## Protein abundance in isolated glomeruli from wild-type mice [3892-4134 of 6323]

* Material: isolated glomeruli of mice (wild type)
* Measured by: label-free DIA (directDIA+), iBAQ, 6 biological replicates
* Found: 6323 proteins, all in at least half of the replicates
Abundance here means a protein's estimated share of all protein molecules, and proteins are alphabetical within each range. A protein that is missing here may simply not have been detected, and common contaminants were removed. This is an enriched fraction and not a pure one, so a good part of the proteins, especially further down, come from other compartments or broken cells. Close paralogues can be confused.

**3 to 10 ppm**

| symbol | accession | name | known location |
| --- | --- | --- | --- |
| Acbd6 | Q9D061 | Acyl-CoA-binding domain-containing protein 6 | cytoplasm and nucleus |
| Acmsd | Q8R519 | 2-amino-3-carboxymuconate-6-semialdehyde decarboxylase |  |
| Acsl4 | Q9QUJ7 | Long-chain-fatty-acid--CoA ligase 4 | mitochondrion and peroxisome |
| Adam9 | Q61072 | Disintegrin and metalloproteinase domain-containing protein 9 | cell membrane |
| Adcy6 | Q01341 | Adenylate cyclase type 6 | cell membrane and cell projection |
| Aftph | Q80WT5 | Aftiphilin | cytoplasm and perinuclear region |
| Agap3 | Q8VHH5 | Arf-GAP with GTPase, ANK repeat and PH domain-containing protein 3 | cytoplasm |
| Ahctf1 | Q8CJF7 | Protein ELYS | chromosome and centromere |
| Ahcyl1 | Q80SW1 | S-adenosylhomocysteine hydrolase-like protein 1 | endoplasmic reticulum and cytoplasm |
| Akap10 | O88845 | A-kinase anchor protein 10, mitochondrial | mitochondrion and membrane |
| Akt2 | Q60823 | RAC-beta serine/threonine-protein kinase | cytoplasm and nucleus |
| Aldh1a1 | P24549 | Aldehyde dehydrogenase 1A1 | cytoplasm and cytosol |
| Aldh1l1 | Q8R0Y6 | Cytosolic 10-formyltetrahydrofolate dehydrogenase | cytoplasm and cytosol |
| Aldoc | P05063 | Fructose-bisphosphate aldolase C |  |
| Ambp | Q07456 | Protein AMBP | secreted and endoplasmic reticulum |
| Angptl2 | Q9R045 | Angiopoietin-related protein 2 | secreted |
| Ankhd1 | E9PUR0 | Ankyrin repeat and KH domain containing 1 |  |
| Apoa4 | P06728 | Apolipoprotein A-IV | secreted |
| Araf | P04627 | Serine/threonine-protein kinase A-Raf |  |
| Arb2a | Q3TNH5 | Cotranscriptional regulator ARB2A | nucleus and cytoplasm |
| Arid5b | Q8BM75 | AT-rich interactive domain-containing protein 5B | nucleus |
| Arl1 | P61211 | ADP-ribosylation factor-like protein 1 | Golgi and membrane |
| Ash2l | Q91X20 | Set1/Ash2 histone methyltransferase complex subunit ASH2 | nucleus |
| Aspa | Q8R3P0 | Aspartoacylase | cytoplasm and nucleus |
| Atg7 | Q9D906 | Ubiquitin-like modifier-activating enzyme ATG7 | cytoplasm and preautophagosomal structure |
| Atn1 | O35126 | Atrophin-1 | cytoplasm and perinuclear region |
| Atp8a1 | P70704 | Phospholipid-transporting ATPase IA | cytoplasmic vesicle and secretory vesicle |
| Atxn2 | O70305 | Ataxin-2 | cytoplasm |
| Azi2 | Q9QYP6 | 5-azacytidine-induced protein 2 | cytoplasm |
| Bbx | Q8VBW5 | HMG box transcription factor BBX | nucleus |
| Brd8 | Q8R3B7 | Bromodomain-containing protein 8 | nucleus |
| Brd9 | Q3UQU0 | Bromodomain-containing protein 9 | nucleus |
| Bud13 | Q8R149 | BUD13 homolog | nucleus |
| C2cd5 | Q7TPS5 | C2 domain-containing protein 5 | cytoplasmic vesicle membrane and cytoplasm |
| C3 | P01027 | Complement C3 | secreted and cell surface |
| Calcrl | Q9R1W5 | Calcitonin gene-related peptide type 1 receptor | cell membrane |
| Cav1 | P49817 | Caveolin-1 | Golgi and cell membrane |
| Ccnyl1 | D3YUJ3 | Cyclin-Y-like protein 1 | cell membrane |
| Cdk11b | P24788 | Cyclin-dependent kinase 11B |  |
| Cdk9 | Q99J95 | Cyclin-dependent kinase 9 | nucleus and cytoplasm |
| Ceacam1 | P31809 | Cell adhesion molecule CEACAM1 | cell membrane and lateral cell membrane |
| Cebpzos | Q8BTE5 | Protein CEBPZOS | mitochondrion |
| Cep250 | Q60952 | Centrosome-associated protein CEP250 | cytoplasm and perinuclear region |
| Cisd2 | Q9CQB5 | CDGSH iron-sulfur domain-containing protein 2 | endoplasmic reticulum and mitochondrion |
| Clpx | Q9JHS4 | ATP-dependent clpX-like chaperone, mitochondrial | mitochondrion |
| Cnnm2 | Q3TWN3 | Metal transporter CNNM2 | cell membrane |
| Cnnm3 | Q32NY4 | Metal transporter CNNM3 | cell membrane |
| Crlf2 | Q8CII9 | Cytokine receptor-like factor 2 | cell membrane and secreted |
| Csad | Q9DBE0 | Cysteine sulfinic acid decarboxylase |  |
| Cul3 | Q9JLV5 | Cullin-3 | nucleus and Golgi |
| Cul4a | Q3TCH7 | Cullin-4A |  |
| Cyp2a4 | P15392 | Cytochrome P450 2A4 | endoplasmic reticulum and microsome membrane |
| D8Ertd738e | Q8R1F0 | Leydig cell tumor 10 kDa protein homolog |  |
| Dab2ip | Q3UHC7 | Disabled homolog 2-interacting protein | cytoplasm and cell membrane |
| Ddb1 | Q3U1J4 | DNA damage-binding protein 1 | cytoplasm and nucleus |
| Dgcr8 | Q9EQM6 | Microprocessor complex subunit DGCR8 | nucleus and nucleolus |
| Dguok | Q9QX60 | Deoxyguanosine kinase, mitochondrial | mitochondrion and cytoplasm |
| Dhrs7 | Q9CXR1 | Dehydrogenase/reductase SDR family member 7 | endoplasmic reticulum |
| Dhx30 | Q99PU8 | ATP-dependent RNA helicase DHX30 | cytoplasm and mitochondrion |
| Diaph1 | O08808 | Protein diaphanous homolog 1 | cell membrane and cell projection |
| Dnajc1 | Q61712 | DnaJ homolog subfamily C member 1 | endoplasmic reticulum and nucleus |
| Dnttip2 | Q8R2M2 | Deoxynucleotidyltransferase terminal-interacting protein 2 | nucleus and nucleolus |
| Ears2 | Q9CXJ1 | Nondiscriminating glutamyl-tRNA synthetase EARS2, mitochondrial | mitochondrion |
| Eif3l | Q8QZY1 | Eukaryotic translation initiation factor 3 subunit L | cytoplasm |
| Eif3m | Q99JX4 | Eukaryotic translation initiation factor 3 subunit M | cytoplasm |
| Eif4e2 | Q8BMB3 | Eukaryotic translation initiation factor 4E type 2 | cytoplasm and p-body |
| Elane | Q3UP87 | Neutrophil elastase |  |
| Elf2 | Q9JHC9 | ETS-related transcription factor Elf-2 | nucleus |
| Elmo1 | Q8BPU7 | Engulfment and cell motility protein 1 | cytoplasm and cell membrane |
| Epx | P49290 | Eosinophil peroxidase | cytoplasmic granule |
| Erbb2 | P70424 | Receptor tyrosine-protein kinase erbB-2 | cell membrane and cell projection |
| Esf1 | Q3V1V3 | ESF1 homolog | nucleus and nucleolus |
| Etfrf1 | Q91V16 | Electron transfer flavoprotein regulatory factor 1 | mitochondrion |
| Evl | P70429 | Ena/VASP-like protein | cytoplasm and cytoskeleton |
| Fam13c | Q9DBR2 | Protein FAM13C |  |
| Fkbp5 | Q64378 | Peptidyl-prolyl cis-trans isomerase FKBP5 | cytoplasm and nucleus |
| Fndc3b | Q6NWW9 | Fibronectin type III domain-containing protein 3B | membrane |
| Fto | Q8BGW1 | Alpha-ketoglutarate-dependent dioxygenase FTO | nucleus and cytoplasm |
| Gcc2 | Q8CHG3 | GRIP and coiled-coil domain-containing protein 2 | cytoplasm and Golgi |
| Gemin8 | Q8BHE1 | Gem-associated protein 8 | nucleus and gem |
| Gfm2 | Q8R2Q4 | Ribosome-releasing factor 2, mitochondrial | mitochondrion |
| Gigyf1 | Q99MR1 | GRB10-interacting GYF protein 1 |  |
| Gmeb2 | P58929 | Glucocorticoid modulatory element-binding protein 2 | nucleus and cytoplasm |
| Gmpr2 | Q99L27 | GMP reductase 2 |  |
| Gnai1 | B2RSH2 | Guanine nucleotide-binding protein G(i) subunit alpha-1 | nucleus and cytoplasm |
| Gnl3 | Q8CI11 | Guanine nucleotide-binding protein-like 3 | nucleus and nucleolus |
| Golga4 | Q91VW5 | Golgin subfamily A member 4 | cytoplasm and Golgi |
| Golga7 | Q91W53 | Golgin subfamily A member 7 | Golgi |
| Gpaa1 | Q9WTK3 | GPI-anchor transamidase component GPAA1 | endoplasmic reticulum |
| Gpc1 | Q9QZF2 | Glypican-1 | cell membrane and endosome |
| Gtf3c4 | Q8BMQ2 | General transcription factor 3C polypeptide 4 | nucleus |
| H6pd | Q8CFX1 | GDH/6PGL endoplasmic bifunctional protein | endoplasmic reticulum |
| Heatr3 | Q8BQM4 | HEAT repeat-containing protein 3 |  |
| Hoga1 | Q9DCU9 | 4-hydroxy-2-oxoglutarate aldolase, mitochondrial | mitochondrion |
| Hoxb7 | P09024 | Homeobox protein Hox-B7 | nucleus |
| Hrg | Q9ESB3 | Histidine-rich glycoprotein | secreted |
| IntS13 | Q8QZV7 | Integrator complex subunit 13 | nucleus and cytoplasm |
| Ints3 | Q7TPD0 | Integrator complex subunit 3 | nucleus and cytoplasm |
| Jam3 | Q9D8B7 | Junctional adhesion molecule C | cell membrane and cell junction |
| Jpt2 | Q6PGH2 | Jupiter microtubule associated homolog 2 | cytoplasm and nucleus |
| Jund | P15066 | Transcription factor JunD | nucleus |
| Kcnj5 | P48545 | G protein-activated inward rectifier potassium channel 4 | membrane |
| Kdm2a | P59997 | Lysine-specific demethylase 2A | nucleus and nucleoplasm |
| Khdc4 | Q3TCX3 | KH homology domain-containing protein 4 | nucleus and cytoplasm |
| Kif2a | P28740 | Kinesin-like protein KIF2A | cytoplasm and cytoskeleton |
| L3mbtl3 | Q8BLB7 | Lethal(3)malignant brain tumor-like protein 3 | nucleus |
| Lage3 | Q9CR70 | EKC/KEOPS complex subunit Lage3 | cytoplasm and nucleus |
| Larp1 | Q6ZQ58 | La-related protein 1 | cytoplasm and cytoplasmic granule |
| Lmx1b | O88609 | LIM homeobox transcription factor 1-beta | nucleus |
| Lrrfip1 | Q3UZ39 | Leucine-rich repeat flightless-interacting protein 1 | nucleus and cytoplasm |
| Lsm14a | Q8K2F8 | Protein LSM14 homolog A | cytoplasm and p-body |
| Map1lc3b | Q9CQV6 | Microtubule-associated protein 1 light chain 3 beta | cytoplasmic vesicle and autophagosome membrane |
| Map3k11 | Q80XI6 | Mitogen-activated protein kinase kinase kinase 11 | cytoplasm and cytoskeleton |
| Map4k3 | Q99JP0 | Mitogen-activated protein kinase kinase kinase kinase 3 |  |
| Mcat | Q8R3F5 | Malonyl-CoA-acyl carrier protein transacylase, mitochondrial | mitochondrion |
| Mcu | Q3UMR5 | Calcium uniporter protein, mitochondrial | mitochondrion |
| Med28 | Q920D3 | Mediator of RNA polymerase II transcription subunit 28 | nucleus and cytoplasm |
| Mepce | Q8K3A9 | 7SK snRNA methylphosphate capping enzyme | nucleus |
| Mgat1 | P27808 | Alpha-1,3-mannosyl-glycoprotein 2-beta-N-acetylglucosaminyltransferase | Golgi and cytoplasm |
| Micos10 | Q7TNS2 | MICOS complex subunit Mic10 | mitochondrion |
| Micu2 | Q8CD10 | Calcium uptake protein 2, mitochondrial | mitochondrion |
| Mlycd | Q99J39 | Malonyl-CoA decarboxylase, mitochondrial | cytoplasm and mitochondrion |
| Mocs1 | Q5RKZ7 | Molybdenum cofactor biosynthesis protein 1 |  |
| Mri1 | Q9CQT1 | Methylthioribose-1-phosphate isomerase | cytoplasm and nucleus |
| Mrpl39 | Q9JKF7 | Large ribosomal subunit protein mL39 | mitochondrion |
| Mrps31 | Q61733 | Small ribosomal subunit protein mS31 | mitochondrion |
| Msantd4 | Q91YU3 | Myb/SANT-like DNA-binding domain-containing protein 4 |  |
| Mtcl1 | Q3UHU5 | Microtubule cross-linking factor 1 | lateral cell membrane and apical cell membrane |
| Mvk | Q9R008 | Mevalonate kinase | cytoplasm and peroxisome |
| Myl4 | P09541 | Myosin light chain 4 |  |
| Nagpa | Q8BJ48 | N-acetylglucosamine-1-phosphodiester alpha-N-acetylglucosaminidase | Golgi |
| Ncf2 | O70145 | Neutrophil cytosol factor 2 | cytoplasm |
| Nckipsd | Q9ESJ4 | NCK-interacting protein with SH3 domain | nucleus |
| Ngly1 | Q9JI78 | Peptide-N(4)-(N-acetyl-beta-glucosaminyl)asparagine amidase | cytoplasm |
| Notch3 | Q61982 | Neurogenic locus notch homolog protein 3 | cell membrane and nucleus |
| Nsa2 | Q9CR47 | Ribosome biogenesis protein NSA2 homolog | nucleus and nucleolus |
| Nudcd3 | Q8R1N4 | NudC domain-containing protein 3 |  |
| Nudt2 | P56380 | Bis(5'-nucleosyl)-tetraphosphatase [asymmetrical] |  |
| Nvl | Q9DBY8 | Nuclear valosin-containing protein-like | nucleus and nucleolus |
| Paxip1 | Q6NZQ4 | PAX-interacting protein 1 | nucleus and chromosome |
| Peli1 | Q8C669 | E3 ubiquitin-protein ligase pellino homolog 1 | chromosome |
| Peli2 | Q8BST6 | E3 ubiquitin-protein ligase pellino homolog 2 |  |
| Phf14 | Q9D4H9 | PHD finger protein 14 | nucleus and chromosome |
| Pitpnm1 | O35954 | Membrane-associated phosphatidylinositol transfer protein 1 | cytoplasm and Golgi |
| Plau | P06869 | Urokinase-type plasminogen activator | secreted |
| Pld1 | Q9Z280 | Phospholipase D1 | cytoplasm and perinuclear region |
| Plekha3 | Q9ERS4 | Pleckstrin homology domain-containing family A member 3 | Golgi |
| Plekha7 | Q3UIL6 | Pleckstrin homology domain-containing family A member 7 | cell junction and adherens junction |
| Plekhg2 | Q6KAU7 | Pleckstrin homology domain-containing family G member 2 |  |
| Pmpcb | Q9CXT8 | Mitochondrial-processing peptidase subunit beta | mitochondrion |
| Pnkd | Q69ZP3 | Probable thioesterase PNKD | cell membrane and mitochondrion |
| Pogz | Q8BZH4 | Pogo transposable element with ZNF domain | nucleus and chromosome |
| Polk | Q9QUG2 | DNA polymerase kappa | nucleus |
| Pop1 | Q8K205 | Processing of 1, ribonuclease P/MRP family, (S. cerevisiae) |  |
| Ppan | Q91YU8 | Suppressor of SWI4 1 homolog | nucleus and nucleolus |
| Ppbp | Q9EQI5 | Chemokine subfamily B Cys-X-Cys |  |
| Pphln1 | Q8K2H1 | Periphilin-1 | nucleus and cytoplasm |
| Ppp1r16b | Q8VHQ3 | Protein phosphatase 1 regulatory inhibitor subunit 16B | cell membrane and nucleus |
| Ppp1r1a | Q9ERT9 | Protein phosphatase 1 regulatory subunit 1A |  |
| Pptc7 | Q6NVE9 | Protein phosphatase PTC7 homolog | mitochondrion |
| Prkcd | P28867 | Protein kinase C delta type | cytoplasm and perinuclear region |
| Prpf38a | Q4FK66 | Pre-mRNA-splicing factor 38A | nucleus |
| Pter | Q60866 | N-acetyltaurine hydrolase | cytoplasm and cytosol |
| Ptpn9 | O35239 | Tyrosine-protein phosphatase non-receptor type 9 | cytoplasm |
| Pyroxd2 | Q3U4I7 | Pyridine nucleotide-disulfide oxidoreductase domain-containing protein 2 | mitochondrion |
| Rab4b | Q91ZR1 | Ras-related protein Rab-4B | cell membrane and early endosome membrane |
| Rabepk | Q8VCH5 | Rab9 effector protein with kelch motifs | cytoplasm and endosome membrane |
| Rarres2 | Q9DD06 | Retinoic acid receptor responder protein 2 | secreted |
| Rbm33 | Q9CXK9 | RNA-binding protein 33 | nucleus and cytoplasm |
| Rbm38 | Q62176 | RNA-binding protein 38 | cytoplasm and cytosol |
| Rbp4 | Q00724 | Retinol-binding protein 4 | secreted |
| Relch | Q148V7 | RAB11-binding protein RELCH | recycling endosome and Golgi |
| Rgs2 | O08849 | Regulator of G-protein signaling 2 | cell membrane and cytoplasm |
| Rhbdf2 | Q80WQ6 | Inactive rhomboid protein 2 | endoplasmic reticulum |
| Rnf169 | E9Q7F2 | E3 ubiquitin-protein ligase RNF169 | chromosome and nucleus |
| Rpl7l1 | Q9D8M4 | Large ribosomal subunit protein uL30-like 1 |  |
| Rprd2 | Q6NXI6 | Regulation of nuclear pre-mRNA domain-containing protein 2 |  |
| Rpusd3 | Q14AI6 | Mitochondrial mRNA pseudouridine synthase Rpusd3 | mitochondrion |
| Rtf1 | A2AQ19 | RNA polymerase-associated protein RTF1 homolog | nucleus and nucleoplasm |
| Rtf2 | Q99K95 | Replication termination factor 2 | chromosome |
| Samd4b | Q80XS6 | Protein Smaug homolog 2 | cytoplasm and nucleus |
| Sar1a | P36536 | Small COPII coat GTPase SAR1A | endoplasmic reticulum and Golgi |
| Sco2 | Q8VCL2 | Protein SCO2 homolog, mitochondrial | mitochondrion |
| Sde2 | Q8K1J5 | Splicing regulator SDE2 | nucleus and cytoplasm |
| Seh1l | Q8R2U0 | Nucleoporin SEH1 | chromosome and centromere |
| Senp3 | Q9EP97 | Sentrin-specific protease 3 | nucleus and nucleolus |
| Serpinb9 | O08797 | Leukocyte elastase inhibitor |  |
| Sft2d3 | Q9CSV6 | Vesicle transport protein SFT2C | membrane |
| Sipa1l2 | Q80TE4 | Signal-induced proliferation-associated 1-like protein 2 |  |
| Slc12a1 | P55014 | Solute carrier family 12 member 1 | apical cell membrane |
| Slc27a4 | Q91VE0 | Long-chain fatty acid transport protein 4 | endoplasmic reticulum |
| Slc4a7 | Q8BTY2 | Sodium bicarbonate cotransporter 3 | basolateral cell membrane and apical cell membrane |
| Smarcd2 | Q99JR8 | SWI/SNF-related matrix-associated actin-dependent regulator of chromatin subfamily D member 2 | nucleus |
| Spata13 | Q5DU57 | Spermatogenesis-associated protein 13 | cytoplasm and cell projection |
| Spire1 | Q52KF3 | Protein spire homolog 1 | cytoplasm and cytoskeleton |
| Spry4 | Q9WTP2 | Protein sprouty homolog 4 | cytoplasm and cell projection |
| Ssna1 | Q9JJ94 | Microtubule nucleation factor SSNA1 | nucleus and cytoplasm |
| St3gal1 | P54751 | CMP-N-acetylneuraminate-beta-galactosamide-alpha-2,3-sialyltransferase 1 | Golgi and secreted |
| Stab1 | Q8R4Y4 | Stabilin-1 | membrane |
| Stag1 | Q9D3E6 | Cohesin subunit SA-1 | nucleus and chromosome |
| Stk10 | O55098 | Serine/threonine-protein kinase 10 | cell membrane |
| Stk4 | Q9JI11 | Serine/threonine-protein kinase 4 | cytoplasm and nucleus |
| Sts | P50427 | Steryl-sulfatase | microsome membrane and endoplasmic reticulum |
| Stt3a | P46978 | Dolichyl-diphosphooligosaccharide--protein glycosyltransferase subunit STT3A | endoplasmic reticulum |
| Synj1 | Q8CHC4 | Synaptojanin-1 | cytoplasm and perinuclear region |
| Tbc1d15 | Q9CXF4 | TBC1 domain family member 15 | cytoplasm |
| Tbcd | Q8BYA0 | Tubulin-specific chaperone D | cell junction and tight junction |
| Tbx3 | P70324 | T-box transcription factor TBX3 | nucleus |
| Tdrd3 | Q91W18 | Tudor domain-containing protein 3 | cytoplasm and nucleus |
| Tdrkh | Q80VL1 | Tudor and KH domain-containing protein | cytoplasm and mitochondrion |
| Tfip11 | Q9ERA6 | Tuftelin-interacting protein 11 | cytoplasm and nucleus |
| Them4 | Q3UUI3 | Acyl-coenzyme A thioesterase THEM4 | cell membrane and cell projection |
| Thnsl2 | Q80W22 | Threonine synthase-like 2 |  |
| Timm23 | Q9WTQ8 | Mitochondrial import inner membrane translocase subunit Tim23 | mitochondrion |
| Tnrc6b | Q8BKI2 | Trinucleotide repeat-containing gene 6B protein | cytoplasm and p-body |
| Tor1aip2 | Q8BYU6 | Torsin-1A-interacting protein 2 | endoplasmic reticulum and nucleus |
| Tp53bp1 | P70399 | TP53-binding protein 1 | nucleus and chromosome |
| Trafd1 | Q3UDK1 | TRAF-type zinc finger domain-containing protein 1 |  |
| Trappc8 | A0A286YCX6 | Trafficking protein particle complex 8 |  |
| Tsku | Q8CBR6 | Tsukushi | secreted |
| Tsr1 | Q5SWD9 | Pre-rRNA-processing protein TSR1 homolog | nucleus and nucleolus |
| Tubgcp3 | P58854 | Gamma-tubulin complex component 3 | cytoplasm and cytoskeleton |
| Tyk2 | Q9R117 | Non-receptor tyrosine-protein kinase TYK2 |  |
| Upf2 | A2AT37 | Regulator of nonsense transcripts 2 | cytoplasm and perinuclear region |
| Usp2 | O88623 | Ubiquitin carboxyl-terminal hydrolase 2 | cytoplasm and perinuclear region |
| Usp4 | P35123 | Ubiquitin carboxyl-terminal hydrolase 4 | cytoplasm and nucleus |
| Usp7 | Q6A4J8 | Ubiquitin carboxyl-terminal hydrolase 7 | nucleus and cytoplasm |
| Usp8 | Q80U87 | Ubiquitin carboxyl-terminal hydrolase 8 | cytoplasm and nucleus |
| Utp11 | Q9CZJ1 | Probable U3 small nucleolar RNA-associated protein 11 | nucleus and nucleolus |
| Vcpip1 | Q8CDG3 | Deubiquitinating protein VCPIP1 | nucleus and cytoplasm |
| Vps16 | Q920Q4 | Vacuolar protein sorting-associated protein 16 homolog | late endosome membrane and lysosome |
| Vps52 | Q8C754 | Vacuolar protein sorting-associated protein 52 homolog | Golgi and endosome membrane |
| Wac | Q924H7 | WW domain-containing adapter protein with coiled-coil | nucleus |
| Wapl | Q65Z40 | Wings apart-like protein homolog | nucleus and chromosome |
| Wdr47 | Q8CGF6 | WD repeat-containing protein 47 | cytoplasm and cytoskeleton |
| Wwox | Q91WL8 | WW domain-containing oxidoreductase | cytoplasm and nucleus |
| Xrn1 | P97789 | 5'-3' exoribonuclease 1 | cytoplasm |
| Zfand2b | Q91X58 | AN1-type zinc finger protein 2B | endoplasmic reticulum |
| Zfand5 | O88878 | AN1-type zinc finger protein 5 | cytoplasm |
| Zfp36l1 | P23950 | mRNA decay activator protein ZFP36L1 | nucleus and cytoplasm |
| Zfp512b | Q6PHP4 | Zinc finger protein 512B |  |
| Znf503 | Q7TMA2 | Zinc finger protein 503 | nucleus |
| Znf598 | Q80YR4 | E3 ubiquitin-protein ligase ZNF598 | cytoplasm and cytosol |